Title: Box C/D snoRNA protein 1 (Znhit6) in Rattus norvegicus

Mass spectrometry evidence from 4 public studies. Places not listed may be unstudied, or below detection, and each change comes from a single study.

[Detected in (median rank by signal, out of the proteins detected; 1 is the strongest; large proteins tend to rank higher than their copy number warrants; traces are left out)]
• heart primordium	rank 2600 of 7200 (1 study)
• primitive heart tube	rank 3300 of 7100 (1 study)
• INS-1 cells	rank 3200 of 5000 (1 study)
• cultured neuronal cells	rank 4200 of 6300 (1 study)
• INS-1E cells	rank 7100 of 10000 (1 study)